# Os02g0538000 – threonine--tRNA ligase, Oryza sativa

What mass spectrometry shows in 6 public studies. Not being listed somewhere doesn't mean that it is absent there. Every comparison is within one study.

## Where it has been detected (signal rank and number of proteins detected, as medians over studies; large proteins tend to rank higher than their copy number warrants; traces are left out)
- leaf: rank 2600 of 7700 (4 studies, 800 to 3800)
- seedling: rank 2200 of 4200 (1 study)
- shoot: rank 2600 of 4300 (1 study)
- shoot (Oryza sativa with Rhizoctonia solani): rank 2700 of 4300 (1 study)